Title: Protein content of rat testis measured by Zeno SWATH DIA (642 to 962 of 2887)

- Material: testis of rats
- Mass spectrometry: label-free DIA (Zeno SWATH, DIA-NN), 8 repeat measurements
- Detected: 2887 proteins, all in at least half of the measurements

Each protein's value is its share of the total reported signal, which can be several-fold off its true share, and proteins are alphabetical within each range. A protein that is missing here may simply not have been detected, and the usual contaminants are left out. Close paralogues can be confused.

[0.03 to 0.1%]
Actn1; Anp32b; Ap2m1; Arpc2; Atp1a1; Atp5mg; Bzw1; Ca2; Calb1; Capza1; Cav1; Ccdc50; Cttn; Dars1; Dnajb11; Dync1i2.
Eci2; Eif3a; Eif5; Fam107b; Gkap1; Got2; Gsto1; Hmgn5; Hsbp1; Hsd17b10; Hsd3b; Ica1l; Idh3a; Insl6; Itpa; Lypla1.
Lzic; Lztfl1; Mapk1; Pcna; Plec; Ppp2ca; Psmd1; Pspc1; Ptpmt1; Rad23b; Rars1; Recql; Reep5; Rpl37a; Rps10; Sae1.
Sars1; Sdha; Sec22b; Sh3glb1; Slc25a20; Spata18; Spg7; Sptan1; Stk39; Syncrip; Tecr; Tmed9; Trappc3; Vps26a.

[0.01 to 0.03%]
Aars1; Abat; Abhd10; Aco1; Acot2; Acot8; Acsl3; Actr2; Aif1; Akr7a2; Akr7a3; Alad; Anxa1; Aoc3; Ap1b1; Ap1m1; Ap2a2; Ap2s1; Apoa2; Apoh; Aprt; Arcn1; Arf4.
Arhgef6; Arl1; Atp5f1e; Atxn10; B2m; Bag1; Bdh1; C1qbp; Ca1; Cacna1s; Cadm1; Cald1; Camk4; Cap2; Cat; Cd47; Cdc37; Cdv3; Cep55; Ces1e; Clta; Cnbp; Cndp2.
Cnn1; Copb1; Copb2; Cops2; Cops4; Cops8; Cotl1; Cox6b2; Crabp1; Csnk1a1; Csrp1; Cst8; Cstb; Ctsb; Cul5; Cyb5r3; Ddt; Des; Dnajc3; Dnm1l; Dnm3; Dnph1; Dpep3.
Dpp3; Dr1; Dync1li2; Dync2h1; Dynlt1; Ech1; Echs1; Edc4; Ehd1; Ehd2; Ehd3; Eif2s3; Eif3b; Eif3c; Eif3d; Eif3e; Eif3i; Eln; Emb; Esd; Espn; Etfb; Fam136a.
Fbl; Fdps; Fdx1; Fdxr; Fh; Flnc; Fn1; Ftl1; Fubp1; Gamt; Gclm; Gdi1; Ghitm; Glud1; Gmfb; Gorasp2; Got1; Gsn; Gsta6; Gsto2; Gtf2i; H1-0; H1-5.
Hbs1l; Hdac1; Hdhd2; Herc4; Hibadh; Hnrnph2; Hpcal1; Hsd17b12; Idh3B; Idh3g; Ift22; Igg-2a; Ilf2; Itih3; Jpt1; Khdrbs3; Kif5b; Kng1; Lgals3; Lman1; Lmnb1; Lrpprc; Lta4h.
Magt1; Map1; Map1lc3a; Map4; Mapre3; Med23; Mras; Mt-atp8; Mtarc2; Mthfd1; Ndufa10; Ndufs1; Nenf; Nit1; Nmt1; Nploc4; Nt5c3b; Nt5e; Nucb2; Nudt21; Nudt9; Oat; Ogdh.
Optn; Ig kappa chain C region, A allele (P01836); ES1 protein homolog, mitochondrial (P56571); Pacc1; Pafah1b3; Parp1; Pc; Pdap1; Pfkp; Pfn2; Phyhipl; Pitpna; Plaa; Plg; Plin1; Pmpca; Pno1; Ppme1; Ppp1r2; Ppp5c; Ppt1; Prkra; Prmt1.
Prpsap2; Psme2; Psmf1; Ptgr1; Puf60; Pygb; Rab14; Rab8a; Rbm8a; Rbmx; Rbmxl1; Rcn2; Retsat; Rnps1; Rpl18a; Rpl28; Rpl36a; Rps15; Rps17; Rps24; Rps5; RT1-Aw2; S100a6.
S100b; Samm50; Sdad1; Selenbp1; Septin9; Serbp1; Serpina3n; Sgta; Sh3gl1; Sh3gl3; Sil1; Slc25a1; Slmap; Snrnp200; Snu13; Snx27; Snx3; Sorbs2; Spaca9; Spesp1; Sptbn2; Srsf6; Stim1.
Strap; Stx12; Sumo1; Tagln2; Tdrd7; Tekt2; Thrap3; Tm9sf2; Tomm70; Tra2b; Tsks; Twf1; Txnl1; Uba3; Ubxn1; Uchl3; Ufc1; Ufd1; Ufl1; Ugt2b1; Uqcrh; Uqcrq; Vamp3.
Vapb; Vps4a; Vsig1; Wars1; Wdr77; Ywhag.